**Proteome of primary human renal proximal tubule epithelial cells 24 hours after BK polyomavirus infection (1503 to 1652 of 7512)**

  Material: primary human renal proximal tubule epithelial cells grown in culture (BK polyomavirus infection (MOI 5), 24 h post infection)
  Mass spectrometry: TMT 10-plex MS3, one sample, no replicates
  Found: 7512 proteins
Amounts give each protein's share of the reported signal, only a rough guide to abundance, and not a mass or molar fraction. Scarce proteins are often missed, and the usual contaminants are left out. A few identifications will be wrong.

{"Rank": 1503, "Symbol": "DNAJC10", "Protein id": "Q8IXB1", "Name": "DnaJ homolog subfamily C member 10", "Share (ppm)": 170}
{"Rank": 1504, "Symbol": "PRRC1", "Protein id": "Q96M27", "Name": "Protein PRRC1", "Share (ppm)": 170}
{"Rank": 1505, "Symbol": "GOLM1", "Protein id": "Q8NBJ4", "Name": "Golgi membrane protein 1", "Share (ppm)": 170}
{"Rank": 1506, "Symbol": "DNAJC11", "Protein id": "Q9NVH1", "Name": "DnaJ homolog subfamily C member 11", "Share (ppm)": 170}
{"Rank": 1507, "Symbol": "TRAPPC8", "Protein id": "Q9Y2L5", "Name": "Trafficking protein particle complex subunit 8", "Share (ppm)": 170}
{"Rank": 1508, "Symbol": "DERA", "Protein id": "Q9Y315", "Name": "Deoxyribose-phosphate aldolase", "Share (ppm)": 170}
{"Rank": 1509, "Symbol": "MCM3AP", "Protein id": "O60318", "Name": "Germinal-center associated nuclear protein", "Share (ppm)": 170}
{"Rank": 1510, "Symbol": "MAN2B1", "Protein id": "O00754", "Name": "Lysosomal alpha-mannosidase", "Share (ppm)": 170}
{"Rank": 1511, "Symbol": "HAUS6", "Protein id": "Q7Z4H7", "Name": "HAUS augmin-like complex subunit 6", "Share (ppm)": 170}
{"Rank": 1512, "Symbol": "EIF1AX", "Protein id": "P47813", "Name": "Eukaryotic translation initiation factor 1A, X-chromosomal", "Share (ppm)": 170}
{"Rank": 1513, "Symbol": "GRSF1", "Protein id": "Q12849", "Name": "G-rich sequence factor 1", "Share (ppm)": 170}
{"Rank": 1514, "Symbol": "GPHN", "Protein id": "Q9NQX3", "Name": "Gephyrin", "Share (ppm)": 170}
{"Rank": 1515, "Symbol": "PUS1", "Protein id": "Q9Y606", "Name": "Pseudouridylate synthase 1 homolog", "Share (ppm)": 170}
{"Rank": 1516, "Symbol": "FAM114A2", "Protein id": "Q9NRY5", "Name": "Protein FAM114A2", "Share (ppm)": 170}
{"Rank": 1517, "Symbol": "AAK1", "Protein id": "Q2M2I8", "Name": "AP2-associated protein kinase 1", "Share (ppm)": 170}
{"Rank": 1518, "Symbol": "SCYL1", "Protein id": "Q96KG9", "Name": "N-terminal kinase-like protein", "Share (ppm)": 170}
{"Rank": 1519, "Symbol": "NUFIP2", "Protein id": "Q7Z417", "Name": "FMR1-interacting protein NUFIP2", "Share (ppm)": 170}
{"Rank": 1520, "Symbol": "CUL5", "Protein id": "Q93034", "Name": "Cullin-5", "Share (ppm)": 170}
{"Rank": 1521, "Symbol": "NCOR1", "Protein id": "O75376", "Name": "Nuclear receptor corepressor 1", "Share (ppm)": 170}
{"Rank": 1522, "Symbol": "BAG2", "Protein id": "O95816", "Name": "BAG family molecular chaperone regulator 2", "Share (ppm)": 170}
{"Rank": 1523, "Symbol": "MAP7D1", "Protein id": "Q3KQU3", "Name": "MAP7 domain-containing protein 1", "Share (ppm)": 170}
{"Rank": 1524, "Symbol": "REEP5", "Protein id": "Q00765", "Name": "Receptor expression-enhancing protein 5", "Share (ppm)": 170}
{"Rank": 1525, "Symbol": "ARHGAP21", "Protein id": "Q5T5U3", "Name": "Rho GTPase-activating protein 21", "Share (ppm)": 170}
{"Rank": 1526, "Symbol": "FKBP9", "Protein id": "O95302", "Name": "Peptidyl-prolyl cis-trans isomerase FKBP9", "Share (ppm)": 170}
{"Rank": 1527, "Symbol": "EXOC4", "Protein id": "Q96A65", "Name": "Exocyst complex component 4", "Share (ppm)": 170}
{"Rank": 1528, "Symbol": "ARPC1B", "Protein id": "O15143", "Name": "Actin-related protein 2/3 complex subunit 1B", "Share (ppm)": 170}
{"Rank": 1529, "Symbol": "CHMP7", "Protein id": "Q8WUX9", "Name": "Charged multivesicular body protein 7", "Share (ppm)": 170}
{"Rank": 1530, "Symbol": "FEN1", "Protein id": "P39748", "Name": "Flap endonuclease 1", "Share (ppm)": 170}
{"Rank": 1531, "Symbol": "SRSF4", "Protein id": "Q08170", "Name": "Serine/arginine-rich splicing factor 4", "Share (ppm)": 170}
{"Rank": 1532, "Symbol": "NUP160", "Protein id": "Q12769", "Name": "Nuclear pore complex protein Nup160", "Share (ppm)": 170}
{"Rank": 1533, "Symbol": "NLN", "Protein id": "Q9BYT8", "Name": "Neurolysin, mitochondrial", "Share (ppm)": 170}
{"Rank": 1534, "Symbol": "PDXDC1", "Protein id": "Q6P996", "Name": "Pyridoxal-dependent decarboxylase domain-containing protein 1", "Share (ppm)": 170}
{"Rank": 1535, "Symbol": "NEK9", "Protein id": "Q8TD19", "Name": "Serine/threonine-protein kinase Nek9", "Share (ppm)": 170}
{"Rank": 1536, "Symbol": "ITPA", "Protein id": "Q9BY32", "Name": "Inosine triphosphate pyrophosphatase", "Share (ppm)": 170}
{"Rank": 1537, "Symbol": "SPP1", "Protein id": "P10451", "Name": "Osteopontin", "Share (ppm)": 170}
{"Rank": 1538, "Symbol": "RAB8A", "Protein id": "P61006", "Name": "Ras-related protein Rab-8A", "Share (ppm)": 170}
{"Rank": 1539, "Symbol": "COG4", "Protein id": "J3KNI1", "Name": "Conserved oligomeric Golgi complex subunit 4", "Share (ppm)": 170}
{"Rank": 1540, "Symbol": "CDK1", "Protein id": "P06493", "Name": "Cyclin-dependent kinase 1", "Share (ppm)": 170}
{"Rank": 1541, "Symbol": "CRK", "Protein id": "P46108", "Name": "Adapter molecule crk", "Share (ppm)": 170}
{"Rank": 1542, "Symbol": "POLR3B", "Protein id": "Q9NW08", "Name": "DNA-directed RNA polymerase III subunit RPC2", "Share (ppm)": 170}
{"Rank": 1543, "Symbol": "ADAM9", "Protein id": "Q13443", "Name": "Disintegrin and metalloproteinase domain-containing protein 9", "Share (ppm)": 170}
{"Rank": 1544, "Symbol": "HMBS", "Protein id": "P08397", "Name": "Porphobilinogen deaminase", "Share (ppm)": 170}
{"Rank": 1545, "Symbol": "HMGA1", "Protein id": "P17096", "Name": "High mobility group protein HMG-I/HMG-Y", "Share (ppm)": 170}
{"Rank": 1546, "Symbol": "EIF4E", "Protein id": "P06730", "Name": "Eukaryotic translation initiation factor 4E", "Share (ppm)": 170}
{"Rank": 1547, "Symbol": "DHX36", "Protein id": "Q9H2U1", "Name": "ATP-dependent DNA/RNA helicase DHX36", "Share (ppm)": 170}
{"Rank": 1548, "Symbol": "DYNC1LI1", "Protein id": "Q9Y6G9", "Name": "Cytoplasmic dynein 1 light intermediate chain 1", "Share (ppm)": 170}
{"Rank": 1549, "Symbol": "RBM15", "Protein id": "Q96T37", "Name": "RNA-binding protein 15", "Share (ppm)": 170}
{"Rank": 1550, "Symbol": "NEXN", "Protein id": "Q0ZGT2", "Name": "Nexilin", "Share (ppm)": 170}
{"Rank": 1551, "Symbol": "AASDHPPT", "Protein id": "Q9NRN7", "Name": "L-aminoadipate-semialdehyde dehydrogenase-phosphopantetheinyl transferase", "Share (ppm)": 170}
{"Rank": 1552, "Symbol": "FYCO1", "Protein id": "Q9BQS8", "Name": "FYVE and coiled-coil domain-containing protein 1", "Share (ppm)": 170}
{"Rank": 1553, "Symbol": "MON2", "Protein id": "Q7Z3U7", "Name": "Protein MON2 homolog", "Share (ppm)": 170}
{"Rank": 1554, "Symbol": "CPPED1", "Protein id": "Q9BRF8", "Name": "Serine/threonine-protein phosphatase CPPED1", "Share (ppm)": 170}
{"Rank": 1555, "Symbol": "GGT1", "Protein id": "P19440", "Name": "Glutathione hydrolase 1 proenzyme", "Share (ppm)": 170}
{"Rank": 1556, "Symbol": "BROX", "Protein id": "Q5VW32", "Name": "BRO1 domain-containing protein BROX", "Share (ppm)": 170}
{"Rank": 1557, "Symbol": "CORO1B", "Protein id": "Q9BR76", "Name": "Coronin-1B", "Share (ppm)": 170}
{"Rank": 1558, "Symbol": "NOL11", "Protein id": "Q9H8H0", "Name": "Nucleolar protein 11", "Share (ppm)": 170}
{"Rank": 1559, "Symbol": "MICAL1", "Protein id": "Q8TDZ2", "Name": "[F-actin]-monooxygenase MICAL1", "Share (ppm)": 170}
{"Rank": 1560, "Symbol": "SACM1L", "Protein id": "Q9NTJ5", "Name": "Phosphatidylinositol-3-phosphatase SAC1", "Share (ppm)": 170}
{"Rank": 1561, "Symbol": "ITSN2", "Protein id": "Q9NZM3", "Name": "Intersectin-2", "Share (ppm)": 170}
{"Rank": 1562, "Symbol": "TDP1", "Protein id": "Q9NUW8", "Name": "Tyrosyl-DNA phosphodiesterase 1", "Share (ppm)": 170}
{"Rank": 1563, "Symbol": "EIF3J", "Protein id": "O75822", "Name": "Eukaryotic translation initiation factor 3 subunit J", "Share (ppm)": 170}
{"Rank": 1564, "Symbol": "BCAT1", "Protein id": "P54687", "Name": "Branched-chain-amino-acid aminotransferase, cytosolic", "Share (ppm)": 170}
{"Rank": 1565, "Symbol": "GRB2", "Protein id": "P62993", "Name": "Growth factor receptor-bound protein 2", "Share (ppm)": 170}
{"Rank": 1566, "Symbol": "WDR43", "Protein id": "Q15061", "Name": "WD repeat-containing protein 43", "Share (ppm)": 170}
{"Rank": 1567, "Symbol": "PTPN9", "Protein id": "P43378", "Name": "Tyrosine-protein phosphatase non-receptor type 9", "Share (ppm)": 170}
{"Rank": 1568, "Symbol": "NCAPG", "Protein id": "Q9BPX3", "Name": "Condensin complex subunit 3", "Share (ppm)": 170}
{"Rank": 1569, "Symbol": "MANF", "Protein id": "P55145", "Name": "Mesencephalic astrocyte-derived neurotrophic factor", "Share (ppm)": 170}
{"Rank": 1570, "Symbol": "ECH1", "Protein id": "Q13011", "Name": "Delta(3,5)-Delta(2,4)-dienoyl-CoA isomerase, mitochondrial", "Share (ppm)": 170}
{"Rank": 1571, "Symbol": "EXOSC10", "Protein id": "Q01780", "Name": "Exosome complex component 10", "Share (ppm)": 170}
{"Rank": 1572, "Symbol": "PPIE", "Protein id": "Q9UNP9", "Name": "Peptidyl-prolyl cis-trans isomerase E", "Share (ppm)": 170}
{"Rank": 1573, "Symbol": "UBAP2", "Protein id": "Q5T6F2", "Name": "Ubiquitin-associated protein 2", "Share (ppm)": 170}
{"Rank": 1574, "Symbol": "ATP2B4", "Protein id": "P23634", "Name": "Plasma membrane calcium-transporting ATPase 4", "Share (ppm)": 170}
{"Rank": 1575, "Symbol": "LIG1", "Protein id": "P18858", "Name": "DNA ligase 1", "Share (ppm)": 170}
{"Rank": 1576, "Symbol": "PNPT1", "Protein id": "Q8TCS8", "Name": "Polyribonucleotide nucleotidyltransferase 1, mitochondrial", "Share (ppm)": 170}
{"Rank": 1577, "Symbol": "SLC25A1", "Protein id": "P53007", "Name": "Tricarboxylate transport protein, mitochondrial", "Share (ppm)": 170}
{"Rank": 1578, "Symbol": "TNRC6B", "Protein id": "Q9UPQ9", "Name": "Trinucleotide repeat-containing gene 6B protein", "Share (ppm)": 170}
{"Rank": 1579, "Symbol": "BMS1", "Protein id": "Q14692", "Name": "Ribosome biogenesis protein BMS1 homolog", "Share (ppm)": 170}
{"Rank": 1580, "Symbol": "GPS1", "Protein id": "Q13098", "Name": "COP9 signalosome complex subunit 1", "Share (ppm)": 170}
{"Rank": 1581, "Symbol": "BAIAP2", "Protein id": "I3L4C2", "Name": "Brain-specific angiogenesis inhibitor 1-associated protein 2", "Share (ppm)": 170}
{"Rank": 1582, "Symbol": "RPS8", "Protein id": "P62241", "Name": "Small ribosomal subunit protein eS8", "Share (ppm)": 170}
{"Rank": 1583, "Symbol": "DDX42", "Protein id": "Q86XP3", "Name": "ATP-dependent RNA helicase DDX42", "Share (ppm)": 170}
{"Rank": 1584, "Symbol": "GNAS", "Protein id": "Q5JWF2", "Name": "Guanine nucleotide-binding protein G(s) subunit alpha isoforms XLas", "Share (ppm)": 170}
{"Rank": 1585, "Symbol": "FKBP10", "Protein id": "Q96AY3", "Name": "Peptidyl-prolyl cis-trans isomerase FKBP10", "Share (ppm)": 170}
{"Rank": 1586, "Symbol": "STT3B", "Protein id": "Q8TCJ2", "Name": "Dolichyl-diphosphooligosaccharide--protein glycosyltransferase subunit STT3B", "Share (ppm)": 170}
{"Rank": 1587, "Symbol": "APOL2", "Protein id": "J3KQL8", "Name": "Apolipoprotein L2", "Share (ppm)": 170}
{"Rank": 1588, "Symbol": "TRMT10C", "Protein id": "Q7L0Y3", "Name": "tRNA methyltransferase 10 homolog C", "Share (ppm)": 170}
{"Rank": 1589, "Symbol": "PSMB8", "Protein id": "P28062", "Name": "Proteasome subunit beta type-8", "Share (ppm)": 170}
{"Rank": 1590, "Symbol": "SGTA", "Protein id": "O43765", "Name": "Small glutamine-rich tetratricopeptide repeat-containing protein alpha", "Share (ppm)": 170}
{"Rank": 1591, "Symbol": "FAF1", "Protein id": "Q9UNN5", "Name": "FAS-associated factor 1", "Share (ppm)": 170}
{"Rank": 1592, "Symbol": "LMAN1", "Protein id": "P49257", "Name": "Protein ERGIC-53", "Share (ppm)": 170}
{"Rank": 1593, "Symbol": "DEK", "Protein id": "P35659", "Name": "Protein DEK", "Share (ppm)": 160}
{"Rank": 1594, "Symbol": "ANK2", "Protein id": "Q01484", "Name": "Ankyrin-2", "Share (ppm)": 160}
{"Rank": 1595, "Symbol": "STXBP3", "Protein id": "O00186", "Name": "Syntaxin-binding protein 3", "Share (ppm)": 160}
{"Rank": 1596, "Symbol": "ACOT7", "Protein id": "O00154", "Name": "Cytosolic acyl coenzyme A thioester hydrolase", "Share (ppm)": 160}
{"Rank": 1597, "Symbol": "DPP9", "Protein id": "Q86TI2", "Name": "Dipeptidyl peptidase 9", "Share (ppm)": 160}
{"Rank": 1598, "Symbol": "WWC2", "Protein id": "Q6AWC2", "Name": "Protein WWC2", "Share (ppm)": 160}
{"Rank": 1599, "Symbol": "RPL29", "Protein id": "P47914", "Name": "Large ribosomal subunit protein eL29", "Share (ppm)": 160}
{"Rank": 1600, "Symbol": "RNASET2", "Protein id": "O00584", "Name": "Ribonuclease T2", "Share (ppm)": 160}
{"Rank": 1601, "Symbol": "NPLOC4", "Protein id": "Q8TAT6", "Name": "Nuclear protein localization protein 4 homolog", "Share (ppm)": 160}
{"Rank": 1602, "Symbol": "ANGPTL4", "Protein id": "Q9BY76", "Name": "Angiopoietin-related protein 4", "Share (ppm)": 160}
{"Rank": 1603, "Symbol": "WDHD1", "Protein id": "O75717", "Name": "WD repeat and HMG-box DNA-binding protein 1", "Share (ppm)": 160}
{"Rank": 1604, "Symbol": "SAP18", "Protein id": "O00422", "Name": "Histone deacetylase complex subunit SAP18", "Share (ppm)": 160}
{"Rank": 1605, "Symbol": "CHERP", "Protein id": "J3QK89", "Name": "Calcium homeostasis endoplasmic reticulum protein", "Share (ppm)": 160}
{"Rank": 1606, "Symbol": "TRIP4", "Protein id": "Q15650", "Name": "Activating signal cointegrator 1", "Share (ppm)": 160}
{"Rank": 1607, "Symbol": "GSTO1", "Protein id": "P78417", "Name": "Glutathione S-transferase omega-1", "Share (ppm)": 160}
{"Rank": 1608, "Symbol": "MRPS28", "Protein id": "Q9Y2Q9", "Name": "Small ribosomal subunit protein bS1m", "Share (ppm)": 160}
{"Rank": 1609, "Symbol": "USP8", "Protein id": "P40818", "Name": "Ubiquitin carboxyl-terminal hydrolase 8", "Share (ppm)": 160}
{"Rank": 1610, "Symbol": "HMGB2", "Protein id": "P26583", "Name": "High mobility group protein B2", "Share (ppm)": 160}
{"Rank": 1611, "Symbol": "PSMA2", "Protein id": "P25787", "Name": "Proteasome subunit alpha type-2", "Share (ppm)": 160}
{"Rank": 1612, "Symbol": "TANC1", "Protein id": "Q9C0D5", "Name": "Protein TANC1", "Share (ppm)": 160}
{"Rank": 1613, "Symbol": "KIF1C", "Protein id": "O43896", "Name": "Kinesin-like protein KIF1C", "Share (ppm)": 160}
{"Rank": 1614, "Symbol": "IKBIP", "Protein id": "Q70UQ0", "Name": "Inhibitor of nuclear factor kappa-B kinase-interacting protein", "Share (ppm)": 160}
{"Rank": 1615, "Symbol": "RBBP6", "Protein id": "Q7Z6E9", "Name": "E3 ubiquitin-protein ligase RBBP6", "Share (ppm)": 160}
{"Rank": 1616, "Symbol": "ACTR1B", "Protein id": "P42025", "Name": "Beta-centractin", "Share (ppm)": 160}
{"Rank": 1617, "Symbol": "IST1", "Protein id": "P53990", "Name": "IST1 homolog", "Share (ppm)": 160}
{"Rank": 1618, "Symbol": "AKT2", "Protein id": "P31751", "Name": "RAC-beta serine/threonine-protein kinase", "Share (ppm)": 160}
{"Rank": 1619, "Symbol": "RPL36A", "Protein id": "J3KQN4", "Name": "60S ribosomal protein L36a", "Share (ppm)": 160}
{"Rank": 1620, "Symbol": "SLC25A12", "Protein id": "O75746", "Name": "Electrogenic aspartate/glutamate antiporter SLC25A12, mitochondrial", "Share (ppm)": 160}
{"Rank": 1621, "Symbol": "ATXN2", "Protein id": "Q99700", "Name": "Ataxin-2", "Share (ppm)": 160}
{"Rank": 1622, "Symbol": "EFHD2", "Protein id": "Q96C19", "Name": "EF-hand domain-containing protein D2", "Share (ppm)": 160}
{"Rank": 1623, "Symbol": "MRPS31", "Protein id": "Q92665", "Name": "Small ribosomal subunit protein mS31", "Share (ppm)": 160}
{"Rank": 1624, "Symbol": "NUP188", "Protein id": "Q5SRE5", "Name": "Nucleoporin NUP188", "Share (ppm)": 160}
{"Rank": 1625, "Symbol": "PTPRK", "Protein id": "Q15262", "Name": "Receptor-type tyrosine-protein phosphatase kappa", "Share (ppm)": 160}
{"Rank": 1626, "Symbol": "TM9SF3", "Protein id": "Q9HD45", "Name": "Transmembrane 9 superfamily member 3", "Share (ppm)": 160}
{"Rank": 1627, "Symbol": "MAP2K3", "Protein id": "P46734", "Name": "Dual specificity mitogen-activated protein kinase kinase 3", "Share (ppm)": 160}
{"Rank": 1628, "Symbol": "ASS1", "Protein id": "P00966", "Name": "Argininosuccinate synthase", "Share (ppm)": 160}
{"Rank": 1629, "Symbol": "CHCHD3", "Protein id": "C9JRZ6", "Name": "MICOS complex subunit MIC19", "Share (ppm)": 160}
{"Rank": 1630, "Symbol": "RRP1B", "Protein id": "Q14684", "Name": "Ribosomal RNA processing protein 1 homolog B", "Share (ppm)": 160}
{"Rank": 1631, "Symbol": "TENM4", "Protein id": "Q6N022", "Name": "Teneurin-4", "Share (ppm)": 160}
{"Rank": 1632, "Symbol": "RPL28", "Protein id": "P46779", "Name": "Large ribosomal subunit protein eL28", "Share (ppm)": 160}
{"Rank": 1633, "Symbol": "ADK", "Protein id": "P55263", "Name": "Adenosine kinase", "Share (ppm)": 160}
{"Rank": 1634, "Symbol": "ALDH3A2", "Protein id": "P51648", "Name": "Aldehyde dehydrogenase family 3 member A2", "Share (ppm)": 160}
{"Rank": 1635, "Symbol": "RAB11FIP1", "Protein id": "Q6WKZ4", "Name": "Rab11 family-interacting protein 1", "Share (ppm)": 160}
{"Rank": 1636, "Symbol": "UBE2Z", "Protein id": "Q9H832", "Name": "Ubiquitin-conjugating enzyme E2 Z", "Share (ppm)": 160}
{"Rank": 1637, "Symbol": "ZMPSTE24", "Protein id": "O75844", "Name": "CAAX prenyl protease 1 homolog", "Share (ppm)": 160}
{"Rank": 1638, "Symbol": "VAPB", "Protein id": "O95292", "Name": "Vesicle-associated membrane protein-associated protein B/C", "Share (ppm)": 160}
{"Rank": 1639, "Symbol": "PCCB", "Protein id": "E7EX59", "Name": "Propionyl-CoA carboxylase beta chain, mitochondrial", "Share (ppm)": 160}
{"Rank": 1640, "Symbol": "PDXK", "Protein id": "O00764", "Name": "Pyridoxal kinase", "Share (ppm)": 160}
{"Rank": 1641, "Symbol": "PTPN14", "Protein id": "Q15678", "Name": "Tyrosine-protein phosphatase non-receptor type 14", "Share (ppm)": 160}
{"Rank": 1642, "Symbol": "DECR1", "Protein id": "Q16698", "Name": "2,4-dienoyl-CoA reductase [(3E)-enoyl-CoA-producing], mitochondrial", "Share (ppm)": 160}
{"Rank": 1643, "Symbol": "LRPAP1", "Protein id": "P30533", "Name": "Alpha-2-macroglobulin receptor-associated protein", "Share (ppm)": 160}
{"Rank": 1644, "Symbol": "GMPPA", "Protein id": "Q96IJ6", "Name": "Mannose-1-phosphate guanylyltransferase regulatory subunit alpha", "Share (ppm)": 160}
{"Rank": 1645, "Symbol": "TGOLN2", "Protein id": "O43493", "Name": "Trans-Golgi network integral membrane protein 2", "Share (ppm)": 160}
{"Rank": 1646, "Symbol": "MLH1", "Protein id": "P40692", "Name": "DNA mismatch repair protein Mlh1", "Share (ppm)": 160}
{"Rank": 1647, "Symbol": "SCFD1", "Protein id": "Q8WVM8", "Name": "Sec1 family domain-containing protein 1", "Share (ppm)": 160}
{"Rank": 1648, "Symbol": "AMACR", "Protein id": "Q9UHK6", "Name": "Alpha-methylacyl-CoA racemase", "Share (ppm)": 160}
{"Rank": 1649, "Symbol": "RASA1", "Protein id": "P20936", "Name": "Ras GTPase-activating protein 1", "Share (ppm)": 160}
{"Rank": 1650, "Symbol": "GLMN", "Protein id": "Q92990", "Name": "Glomulin", "Share (ppm)": 160}
{"Rank": 1651, "Symbol": "MRC2", "Protein id": "Q9UBG0", "Name": "C-type mannose receptor 2", "Share (ppm)": 160}
{"Rank": 1652, "Symbol": "LRRC40", "Protein id": "Q9H9A6", "Name": "Leucine-rich repeat-containing protein 40", "Share (ppm)": 160}